ptgdsb.2 – Prostaglandin D2 synthase b, tandem duplicate 2, Danio rerio [F1R6B8]

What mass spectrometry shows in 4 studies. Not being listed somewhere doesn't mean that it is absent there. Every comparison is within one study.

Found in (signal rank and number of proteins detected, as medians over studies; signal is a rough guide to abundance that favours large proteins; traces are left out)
eye — #1500 of 2700 (1 study)
atrium — #2400 of 5300 (1 study)
sperm — #2800 of 4700 (1 study)
larva — #3400 of 6000 (1 study)